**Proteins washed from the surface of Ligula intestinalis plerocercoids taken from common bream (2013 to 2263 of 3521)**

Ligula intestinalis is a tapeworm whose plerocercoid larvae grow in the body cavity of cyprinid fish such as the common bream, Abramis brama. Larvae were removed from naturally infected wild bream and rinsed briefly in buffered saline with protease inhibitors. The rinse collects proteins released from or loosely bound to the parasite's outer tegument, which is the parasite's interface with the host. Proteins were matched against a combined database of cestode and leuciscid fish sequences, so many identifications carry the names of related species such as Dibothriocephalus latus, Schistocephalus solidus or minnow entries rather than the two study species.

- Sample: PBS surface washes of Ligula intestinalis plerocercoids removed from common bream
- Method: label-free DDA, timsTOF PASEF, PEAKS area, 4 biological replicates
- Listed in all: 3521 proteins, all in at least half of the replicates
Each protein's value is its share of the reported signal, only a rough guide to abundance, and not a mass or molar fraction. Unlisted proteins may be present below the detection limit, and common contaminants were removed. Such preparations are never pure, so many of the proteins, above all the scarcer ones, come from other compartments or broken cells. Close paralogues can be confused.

rank	gene	description	organism	share (ppm)	found in
2013	DILT_LOCUS853	Ig-like domain-containing protein	Dibothriocephalus latus	34	4/4
2014	CHM1A	Charged multivesicular body protein 1a	Schistocephalus solidus	34	3/4
2015	SSLN_LOCUS4758	Pru domain-containing protein	Schistocephalus solidus	34	2/4
2016	TR141173	Uncharacterized protein	Schistocephalus solidus	34	2/4
2017	DILT_LOCUS7298	Class II aldolase/adducin N-terminal domain-containing protein	Dibothriocephalus latus	34	3/4
2018	DILT_LOCUS12784	PDZ domain-containing protein	Dibothriocephalus latus	34	3/4
2019	R3I93_007731	Calreticulin	Phoxinus phoxinus	34	4/4
2020	R3I93_002908	Ribosomal protein S6 kinase	Phoxinus phoxinus	33	3/4
2021	SUCLA2	Succinate--CoA ligase	Phoxinus phoxinus	33	3/4
2022	DILT_LOCUS10940	Peptidase M1 leukotriene A4 hydrolase/aminopeptidase C-terminal domain-containing protein	Dibothriocephalus latus	33	3/4
2023	R3I93_005495	Uncharacterized protein	Phoxinus phoxinus	33	3/4
2024	DILT_LOCUS10580	Uncharacterized protein	Dibothriocephalus latus	33	3/4
2025	R3I93_014968	55 kDa erythrocyte membrane protein	Phoxinus phoxinus	33	3/4
2026	TR106991	Proteasome inhibitor PI31 subunit	Schistocephalus solidus	33	2/4
2027	DILT_LOCUS4803	Uncharacterized protein	Dibothriocephalus latus	33	3/4
2028	SSLN_LOCUS9684	Eukaryotic translation initiation factor 3 subunit A	Schistocephalus solidus	33	3/4
2029	DILT_LOCUS19300	Dynein heavy chain linker domain-containing protein	Dibothriocephalus latus	33	3/4
2030	PPM1B	Protein phosphatase 2C isoform beta	Pimephales promelas	33	4/4
2031	DILT_LOCUS2130	Tubulin alpha chain	Dibothriocephalus latus	33	3/4
2032	R3I93_008927	Valine--tRNA ligase	Phoxinus phoxinus	33	3/4
2033	SYFAB	phenylalanine--tRNA ligase	Schistocephalus solidus	33	4/4
2034	DILT_LOCUS7955	Uncharacterized protein	Dibothriocephalus latus	33	3/4
2035	R3I93_009400	Amidohydrolase-related domain-containing protein	Phoxinus phoxinus	32	2/4
2036	R3I93_022202	Amyloid beta A4 precursor protein-binding family B member 1-interacting protein	Phoxinus phoxinus	32	2/4
2037	DILT_LOCUS10839	Threonyl-tRNA synthetase	Dibothriocephalus latus	32	2/4
2038	R3I93_007201	Inositol-1-monophosphatase	Phoxinus phoxinus	32	4/4
2039	R3I93_007403	Nardilysin	Phoxinus phoxinus	32	2/4
2040	DILT_LOCUS3069	Clathrin heavy chain linker core motif domain-containing protein	Dibothriocephalus latus	32	3/4
2041	R3I93_019303	UBC core domain-containing protein	Phoxinus phoxinus	32	4/4
2042	R3I93_009942	Acyl-coenzyme A oxidase	Phoxinus phoxinus	32	2/4
2043	R3I93_001286	Dynactin subunit 1	Phoxinus phoxinus	32	2/4
2044	SSLN_LOCUS17070	Glutamyl/glutaminyl-tRNA synthetase class Ib catalytic domain-containing protein	Schistocephalus solidus	32	3/4
2045	TR90990	Uncharacterized protein	Schistocephalus solidus	32	3/4
2046	SSLN_LOCUS2279	AA_TRNA_LIGASE_II domain-containing protein	Schistocephalus solidus	32	3/4
2047	R3I93_012015	Heterogeneous nuclear ribonucleoprotein U	Phoxinus phoxinus	32	4/4
2048	R3I93_004043	Thioredoxin domain-containing protein 17	Phoxinus phoxinus	32	2/4
2049	SSLN_LOCUS10347	mannose-1-phosphate guanylyltransferase	Schistocephalus solidus	32	3/4
2050	R3I93_015212	Transcriptional activator protein Pur-alpha	Phoxinus phoxinus	32	4/4
2051	R3I93_022778	Catalase	Phoxinus phoxinus	31	2/4
2052	A0A5K3EME3	proteasome endopeptidase complex	Mesocestoides corti	31	4/4
2053	VDAC	Voltage-dependent anion-selective channel	Schistocephalus solidus	31	3/4
2054	DILT_LOCUS5461	Annexin	Dibothriocephalus latus	31	3/4
2055	DILT_LOCUS9758	USP domain-containing protein	Dibothriocephalus latus	31	3/4
2056	SSLN_LOCUS396	RanBP2-type domain-containing protein	Schistocephalus solidus	31	2/4
2057	TAF15	Transcription initiation factor TFIID subunit 15	Schistocephalus solidus	31	2/4
2058	RL18	60S ribosomal protein L18	Schistocephalus solidus	31	2/4
2059	RPL18	Large ribosomal subunit protein eL18	Taenia asiatica	31	2/4
2060	EmuJ_001047000	60S ribosomal protein L18	Echinococcus multilocularis	31	2/4
2061	SSLN_LOCUS19414	60S ribosomal protein L18	Schistocephalus solidus	31	2/4
2062	TASK_LOCUS8222	Ribosomal_L18e/L15P domain-containing protein	Taenia asiatica	31	2/4
2063	EgrG_001047000	60S ribosomal protein L18	Echinococcus granulosus	31	2/4
2064	HNAJ_LOCUS5370	Ribosomal_L18e/L15P domain-containing protein	Rodentolepis nana	31	2/4
2065	HDID_LOCUS1421	Ribosomal_L18e/L15P domain-containing protein	Hymenolepis diminuta	31	2/4
2066	R3I93_022411	40S ribosomal protein S27	Phoxinus phoxinus	31	3/4
2067	R3I93_010683	Glycine N-methyltransferase	Phoxinus phoxinus	31	2/4
2068	R3I93_010195	BAR domain-containing protein	Phoxinus phoxinus	31	3/4
2069	HDID_LOCUS2854	Large ribosomal subunit protein uL6	Hymenolepis diminuta	31	3/4
2070	MCOS_LOCUS939	Adenosylhomocysteinase	Mesocestoides corti	31	2/4
2071	CSN3	COP9 signalosome complex subunit 3	Schistocephalus solidus	31	2/4
2072	DILT_LOCUS10847	COP9 signalosome complex subunit 3 N-terminal helical repeats domain-containing protein	Dibothriocephalus latus	31	2/4
2073	DILT_LOCUS4222	Glycoside hydrolase family 5 domain-containing protein	Dibothriocephalus latus	31	3/4
2074	R3I93_016518	Ig-like domain-containing protein	Phoxinus phoxinus	31	3/4
2075	TASK_LOCUS7961	Dynein light chain	Taenia asiatica	31	2/4
2076	MPCP	Phosphate carrier protein	Schistocephalus solidus	31	3/4
2077	DILT_LOCUS15818	Peptidase S9A N-terminal domain-containing protein	Dibothriocephalus latus	31	3/4
2078	RAC2	Ras-related C3 botulinum toxin substrate 2	Schistocephalus solidus	31	4/4
2079	DILT_LOCUS17325	Peptidase M1 membrane alanine aminopeptidase domain-containing protein	Dibothriocephalus latus	30	3/4
2080	DILT_LOCUS9776	Uncharacterized protein	Dibothriocephalus latus	30	3/4
2081	R3I93_004258	Phosphatidylinositol transfer protein alpha isoform	Phoxinus phoxinus	30	4/4
2082	DILT_LOCUS8505	Small ribosomal subunit protein eS28	Dibothriocephalus latus	30	2/4
2083	DILT_LOCUS10177	Histone H2B	Dibothriocephalus latus	30	3/4
2084	A0A183T273	Ubiquitin-like domain-containing protein	Schistocephalus solidus	30	3/4
2085	DILT_LOCUS12483	Uncharacterized protein	Dibothriocephalus latus	30	3/4
2086	R3I93_009879	LIM zinc-binding domain-containing protein	Phoxinus phoxinus	30	3/4
2087	UFD1	Ubiquitin fusion degradation protein 1 homolog	Schistocephalus solidus	30	3/4
2088	DILT_LOCUS11260	C6H2-type domain-containing protein	Dibothriocephalus latus	30	3/4
2089	DILT_LOCUS8146	Uncharacterized protein	Dibothriocephalus latus	30	3/4
2090	R3I93_021481	COP9 signalosome complex subunit 4	Phoxinus phoxinus	30	3/4
2091	MCOS_LOCUS6679	CBS domain-containing protein	Mesocestoides corti	30	3/4
2092	TR117446	Eukaryotic translation initiation factor 3 subunit L	Schistocephalus solidus	30	2/4
2093	DILT_LOCUS7276	Glutamine synthetase	Dibothriocephalus latus	30	3/4
2094	DILT_LOCUS10828	Dynactin subunit 2	Dibothriocephalus latus	30	3/4
2095	R3I93_019022	RNA helicase	Phoxinus phoxinus	30	4/4
2096	R3I93_012255	Eukaryotic translation initiation factor 2 subunit 1	Phoxinus phoxinus	30	4/4
2097	SSLN_LOCUS4922	Stress-activated protein kinase JNK	Schistocephalus solidus	30	2/4
2098	TR134980	Stress-activated protein kinase JNK	Schistocephalus solidus	30	2/4
2099	DILT_LOCUS7043	FAS1 domain-containing protein	Dibothriocephalus latus	30	4/4
2100	DILT_LOCUS10949	Tr-type G domain-containing protein	Dibothriocephalus latus	30	4/4
2101	R3I93_014500	Gelsolin	Phoxinus phoxinus	30	3/4
2102	DILT_LOCUS3916	Uncharacterized protein	Dibothriocephalus latus	30	3/4
2103	DILT_LOCUS17326	RRM domain-containing protein	Dibothriocephalus latus	30	2/4
2104	R3I93_002907	Eukaryotic translation initiation factor 4C	Phoxinus phoxinus	30	2/4
2105	R3I93_021945	Eukaryotic translation initiation factor 4C	Phoxinus phoxinus	30	2/4
2106	DILT_LOCUS7816	Ig-like domain-containing protein	Dibothriocephalus latus	30	3/4
2107	DILT_LOCUS4653	F-BAR domain-containing protein	Dibothriocephalus latus	30	3/4
2108	DILT_LOCUS1338	NADP-dependent oxidoreductase domain-containing protein	Dibothriocephalus latus	29	2/4
2109	R3I93_017394	Mesencephalic astrocyte-derived neurotrophic factor	Phoxinus phoxinus	29	4/4
2110	R3I93_012279	GDP-L-fucose synthase	Phoxinus phoxinus	29	4/4
2111	DILT_LOCUS3549	proline--tRNA ligase	Dibothriocephalus latus	29	3/4
2112	SSLN_LOCUS16562	CaMKII_AD domain-containing protein	Schistocephalus solidus	29	3/4
2113	CK054	Ester hydrolase C11orf54 homolog	Schistocephalus solidus	29	3/4
2114	DILT_LOCUS2118	Protein kinase domain-containing protein	Dibothriocephalus latus	29	3/4
2115	R3I93_010797	Heterogeneous nuclear ribonucleoprotein U	Phoxinus phoxinus	29	4/4
2116	R3I93_002409	RNA helicase	Phoxinus phoxinus	29	3/4
2117	SSLN_LOCUS2456	Tropomyosin	Schistocephalus solidus	29	3/4
2118	R3I93_013588	Protein mago nashi homolog	Phoxinus phoxinus	29	3/4
2119	DILT_LOCUS15184	26S proteasome non-ATPase regulatory subunit 8	Dibothriocephalus latus	29	2/4
2120	R3I93_012312	Pre-mRNA-processing factor 39	Phoxinus phoxinus	29	2/4
2121	R3I93_005559	Thymosin beta	Phoxinus phoxinus	29	3/4
2122	SSLN_LOCUS2119	PABS domain-containing protein	Schistocephalus solidus	29	2/4
2123	DILT_LOCUS19011	Uncharacterized protein	Dibothriocephalus latus	28	3/4
2124	DILT_LOCUS3976	Serine/threonine-protein phosphatase	Dibothriocephalus latus	28	3/4
2125	DILT_LOCUS8633	Glycogen [starch] synthase	Dibothriocephalus latus	28	3/4
2126	R3I93_012300	Lipid transport open beta-sheet domain-containing protein	Phoxinus phoxinus	28	4/4
2127	DILT_LOCUS3845	CBS domain-containing protein	Dibothriocephalus latus	28	3/4
2128	DILT_LOCUS6094	Thioredoxin domain-containing protein	Dibothriocephalus latus	28	3/4
2129	R3I93_016426	Splicing factor U2AF subunit	Phoxinus phoxinus	28	3/4
2130	DILT_LOCUS17301	Macro domain-containing protein	Dibothriocephalus latus	28	4/4
2131	MCOS_LOCUS1021	Ribosomal protein L15	Mesocestoides corti	28	3/4
2132	DILT_LOCUS13870	Uncharacterized protein	Dibothriocephalus latus	28	3/4
2133	DILT_LOCUS1785	Ras-related protein Rab-14	Dibothriocephalus latus	28	3/4
2134	BTF3	Transcription factor BTF3	Schistocephalus solidus	28	2/4
2135	R3I93_004989	Small ubiquitin-related modifier	Phoxinus phoxinus	28	4/4
2136	R3I93_007046	Glycogen debranching enzyme	Phoxinus phoxinus	28	3/4
2137	R3I93_002241	N-acetylglucosamine-6-phosphate deacetylase	Phoxinus phoxinus	28	2/4
2138	DILT_LOCUS3848	Uncharacterized protein	Dibothriocephalus latus	28	3/4
2139	R3I93_009756	Uncharacterized protein	Phoxinus phoxinus	28	3/4
2140	DILT_LOCUS877	Uncharacterized protein	Dibothriocephalus latus	28	4/4
2141	R3I93_005304	F5/8 type C domain-containing protein	Phoxinus phoxinus	28	4/4
2142	SSLN_LOCUS19472	PI31_Prot_C domain-containing protein	Schistocephalus solidus	28	2/4
2143	DILT_LOCUS1878	Uncharacterized protein	Dibothriocephalus latus	28	4/4
2144	EmuJ_000887400	60S ribosomal protein L7a	Echinococcus multilocularis	28	3/4
2145	SSLN_LOCUS11407	Actin	Schistocephalus solidus	28	4/4
2146	R3I93_016585	Protein kinase domain-containing protein	Phoxinus phoxinus	28	3/4
2147	R3I93_002976	Aminopeptidase	Phoxinus phoxinus	28	3/4
2148	HDID_LOCUS8298	Proteasome subunit alpha type	Hymenolepis diminuta	28	4/4
2149	TR165645	Phospholipid-transporting ATPase	Schistocephalus solidus	28	2/4
2150	ATP9B	Phospholipid-transporting ATPase	Schistocephalus solidus	28	2/4
2151	R3I93_022106	Elongin-C	Phoxinus phoxinus	28	3/4
2152	DILT_LOCUS8095	40S ribosomal protein S26	Dibothriocephalus latus	28	2/4
2153	DILT_LOCUS3707	3'-phosphate/5'-hydroxy nucleic acid ligase	Dibothriocephalus latus	27	2/4
2154	SSLN_LOCUS12532	FAS1 domain-containing protein	Schistocephalus solidus	27	4/4
2155	DILT_LOCUS9254	NADP-dependent oxidoreductase domain-containing protein	Dibothriocephalus latus	27	4/4
2156	R3I93_000454	DnaJ homolog subfamily A member 2	Phoxinus phoxinus	27	3/4
2157	R3I93_011144	Isovaleryl-CoA dehydrogenase, mitochondrial	Phoxinus phoxinus	27	3/4
2158	R3I93_022347	Uncharacterized protein	Phoxinus phoxinus	27	3/4
2159	R3I93_001767	Vesicle-fusing ATPase	Phoxinus phoxinus	27	3/4
2160	R3I93_022235	ATP-dependent 6-phosphofructokinase	Phoxinus phoxinus	27	3/4
2161	DILT_LOCUS8389	Translation elongation factor EF1B beta/delta subunit guanine nucleotide exchange domain-containing protein	Dibothriocephalus latus	27	3/4
2162	DILT_LOCUS8589	Dynein heavy chain tail domain-containing protein	Dibothriocephalus latus	27	3/4
2163	R3I93_012833	Enoyl-CoA hydratase, mitochondrial	Phoxinus phoxinus	27	3/4
2164	A0A5K3EVS3	MPN domain-containing protein	Mesocestoides corti	27	2/4
2165	MCOS_LOCUS505	MPN domain-containing protein	Mesocestoides corti	27	2/4
2166	HDID_LOCUS1471	MPN domain-containing protein	Hymenolepis diminuta	27	2/4
2167	HNAJ_LOCUS7274	MPN domain-containing protein	Rodentolepis nana	27	2/4
2168	DILT_LOCUS16893	Uncharacterized protein	Dibothriocephalus latus	27	3/4
2169	DILT_LOCUS7308	RNA helicase	Dibothriocephalus latus	27	3/4
2170	SSLN_LOCUS593	UDP-N-acetylglucosamine diphosphorylase	Schistocephalus solidus	27	4/4
2171	DILT_LOCUS18123	Uncharacterized protein	Dibothriocephalus latus	27	3/4
2172	DILT_LOCUS16778	Uncharacterized protein	Dibothriocephalus latus	27	3/4
2173	TR93880	Ubiquitin-like modifier-activating enzyme ATG7	Schistocephalus solidus	27	3/4
2174	MCOS_LOCUS8421	MPN domain-containing protein	Mesocestoides corti	27	3/4
2175	R3I93_022328	Nucleosome assembly protein 1-like 4	Phoxinus phoxinus	27	3/4
2176	RAB2A	Ras-related protein Rab-2A	Schistocephalus solidus	27	4/4
2177	DILT_LOCUS8346	Nucleosome assembly protein 1-like 1	Dibothriocephalus latus	27	2/4
2178	DILT_LOCUS7509	Ig-like domain-containing protein	Dibothriocephalus latus	27	4/4
2179	SSLN_LOCUS4483	ADP-ribosylation factor 1	Schistocephalus solidus	27	4/4
2180	DILT_LOCUS13903	ubiquitinyl hydrolase 1	Dibothriocephalus latus	27	3/4
2181	A0A5K3FUS0	Serine/arginine-rich splicing factor 1	Mesocestoides corti	27	2/4
2182	HNAJ_LOCUS9084	Serine/arginine-rich splicing factor 1	Rodentolepis nana	27	2/4
2183	EGR_05918	Splicing factor, arginine/serine-rich	Echinococcus granulosus	27	2/4
2184	HDID_LOCUS8820	Serine/arginine-rich splicing factor 1	Hymenolepis diminuta	27	2/4
2185	EmuJ_001092500	Arginine:serine rich splicing factor	Echinococcus multilocularis	27	2/4
2186	EgrG_001092500	Arginine:serine rich splicing factor	Echinococcus granulosus	27	2/4
2187	MCOS_LOCUS3800	RRM domain-containing protein	Mesocestoides corti	27	2/4
2188	DILT_LOCUS12422	Serine/threonine-protein phosphatase	Dibothriocephalus latus	27	4/4
2189	DILT_LOCUS5327	Clathrin/coatomer adaptor adaptin-like N-terminal domain-containing protein	Dibothriocephalus latus	27	2/4
2190	DILT_LOCUS15159	Small ribosomal subunit protein uS7 domain-containing protein	Dibothriocephalus latus	27	3/4
2191	DILT_LOCUS11608	Uncharacterized protein	Dibothriocephalus latus	26	4/4
2192	EmuJ_000738200	Eukaryotic translation initiation factor 3	Echinococcus multilocularis	26	2/4
2193	TASK_LOCUS6892	Eukaryotic translation initiation factor 3 subunit A	Taenia asiatica	26	2/4
2194	EmuJ_000063800	Importin 5	Echinococcus multilocularis	26	4/4
2195	R3I93_009503	V-type proton ATPase subunit C	Phoxinus phoxinus	26	3/4
2196	R3I93_020905	Density-regulated protein	Phoxinus phoxinus	26	2/4
2197	KGUA	guanylate kinase	Schistocephalus solidus	26	3/4
2198	DILT_LOCUS9595	P-type phospholipid transporter	Dibothriocephalus latus	26	2/4
2199	DILT_LOCUS11669	Uridylate-specific endoribonuclease	Dibothriocephalus latus	26	2/4
2200	TR150471	Vacuolar protein-sorting-associated protein 36	Schistocephalus solidus	26	2/4
2201	SSLN_LOCUS10281	Vacuolar protein-sorting-associated protein 36	Schistocephalus solidus	26	2/4
2202	MCOS_LOCUS1454	60S ribosomal protein L31	Mesocestoides corti	26	2/4
2203	R3I93_011473	Acetyl-CoA acetyltransferase 2	Phoxinus phoxinus	26	3/4
2204	R3I93_021965	MPN domain-containing protein	Phoxinus phoxinus	26	2/4
2205	DILT_LOCUS2601	I/LWEQ domain-containing protein	Dibothriocephalus latus	26	2/4
2206	HDID_LOCUS4952	PCI domain-containing protein	Hymenolepis diminuta	26	2/4
2207	R3I93_014363	AP-3 complex subunit beta	Phoxinus phoxinus	26	2/4
2208	R3I93_013883	Phospholipase A2	Phoxinus phoxinus	26	4/4
2209	TTAC_LOCUS601	Methyltransf_25 domain-containing protein	Hydatigena taeniaeformis	26	3/4
2210	A0A5K3FS25	Beta-centractin	Mesocestoides corti	26	3/4
2211	R3I93_009515	Serpin B6	Phoxinus phoxinus	26	3/4
2212	HNAJ_LOCUS8250	Paramyosin	Rodentolepis nana	26	3/4
2213	R3I93_020511	IF rod domain-containing protein	Phoxinus phoxinus	26	2/4
2214	R3I93_002017	Signal transducer and activator of transcription	Phoxinus phoxinus	26	2/4
2215	HIP1	Huntingtin-interacting protein 1	Schistocephalus solidus	26	2/4
2216	R3I93_018559	Adhesion regulating molecule 1	Phoxinus phoxinus	26	2/4
2217	DILT_LOCUS15300	Pru domain-containing protein	Dibothriocephalus latus	26	2/4
2218	R3I93_009443	Rapunzel 5	Phoxinus phoxinus	26	3/4
2219	SSLN_LOCUS14500	BPTI/Kunitz inhibitor domain-containing protein	Schistocephalus solidus	26	3/4
2220	TR165510	BPTI/Kunitz inhibitor domain-containing protein	Schistocephalus solidus	26	3/4
2221	R3I93_019633	Serine-threonine kinase receptor-associated protein	Phoxinus phoxinus	26	3/4
2222	DILT_LOCUS4439	Protein transport protein SEC23	Dibothriocephalus latus	25	3/4
2223	R3I93_009650	5'-AMP-activated protein kinase subunit gamma-1	Phoxinus phoxinus	25	3/4
2224	DILT_LOCUS11743	Fibrillar collagen NC1 domain-containing protein	Dibothriocephalus latus	25	3/4
2225	DILT_LOCUS5209	Fumarate lyase N-terminal domain-containing protein	Dibothriocephalus latus	25	4/4
2226	DILT_LOCUS14231	Uncharacterized protein	Dibothriocephalus latus	25	3/4
2227	HNAJ_LOCUS2481	threonine--tRNA ligase	Rodentolepis nana	25	4/4
2228	SSLN_LOCUS14279	Aldolase_II domain-containing protein	Schistocephalus solidus	25	4/4
2229	DILT_LOCUS13750	Dynein light intermediate chain	Dibothriocephalus latus	25	2/4
2230	SSLN_LOCUS17739	V-type proton ATPase proteolipid subunit	Schistocephalus solidus	25	2/4
2231	VATL	V-type proton ATPase proteolipid subunit	Schistocephalus solidus	25	2/4
2232	R3I93_009709	Ubiquitin-like-conjugating enzyme ATG3	Phoxinus phoxinus	25	3/4
2233	TTAC_LOCUS8468	Heterogeneous nuclear ribonucleoprotein K	Hydatigena taeniaeformis	25	3/4
2234	R3I93_019889	Fucolectin tachylectin-4 pentraxin-1 domain-containing protein	Phoxinus phoxinus	25	2/4
2235	DILT_LOCUS12761	Splicing factor 3B subunit 1 domain-containing protein	Dibothriocephalus latus	25	3/4
2236	R3I93_006806	Prohibitin	Phoxinus phoxinus	25	4/4
2237	R3I93_021890	60S ribosomal protein L22-like 1	Phoxinus phoxinus	25	3/4
2238	R3I93_014314	26S proteasome non-ATPase regulatory subunit 5	Phoxinus phoxinus	25	3/4
2239	R3I93_011475	Heme-binding protein 2	Phoxinus phoxinus	25	3/4
2240	TR120654	RRM domain-containing protein	Schistocephalus solidus	25	2/4
2241	SSLN_LOCUS1235	Serine/arginine-rich splicing factor 4	Schistocephalus solidus	25	2/4
2242	HNAJ_LOCUS4054	60S ribosomal protein L12	Rodentolepis nana	25	3/4
2243	DILT_LOCUS10520	ADP-ribosylation factor 1	Dibothriocephalus latus	25	4/4
2244	COPB2	Beta'-coat protein	Schistocephalus solidus	25	3/4
2245	SSLN_LOCUS6655	KH domain-containing protein	Schistocephalus solidus	25	2/4
2246	R3I93_021068	Ras-related protein Rab-6A	Phoxinus phoxinus	25	3/4
2247	DILT_LOCUS16063	Peptidase M16 N-terminal domain-containing protein	Dibothriocephalus latus	25	3/4
2248	DILT_LOCUS1444	Uncharacterized protein	Dibothriocephalus latus	25	3/4
2249	rpz5	Rapunzel 5	Pimephales promelas	25	3/4
2250	R3I93_002734	Transcriptional activator protein Pur-beta	Phoxinus phoxinus	24	3/4
2251	R3I93_022414	Isocitrate dehydrogenase	Phoxinus phoxinus	24	2/4
2252	R3I93_016010	Proteasome subunit alpha type	Phoxinus phoxinus	24	4/4
2253	TASK_LOCUS7960	Dynein light chain	Taenia asiatica	24	2/4
2254	R3I93_001144	Purine nucleoside phosphorylase	Phoxinus phoxinus	24	2/4
2255	R3I93_012890	PDZ domain-containing protein	Phoxinus phoxinus	24	2/4
2256	DILT_LOCUS15566	Aldehyde dehydrogenase domain-containing protein	Dibothriocephalus latus	24	3/4
2257	DILT_LOCUS2599	Phospholipase B-like	Dibothriocephalus latus	24	3/4
2258	DILT_LOCUS7166	Serine/threonine protein phosphatase 2A regulatory subunit	Dibothriocephalus latus	24	3/4
2259	R3I93_005135	Ribulose-phosphate 3-epimerase	Phoxinus phoxinus	24	3/4
2260	DILT_LOCUS6305	Uncharacterized protein	Dibothriocephalus latus	24	3/4
2261	R3I93_002741	Hexokinase-2	Phoxinus phoxinus	24	2/4
2262	DILT_LOCUS630	Voltage-dependent anion-selective channel protein 1	Dibothriocephalus latus	24	3/4
2263	R3I93_015159	Dedicator of cytokinesis protein 2	Phoxinus phoxinus	24	2/4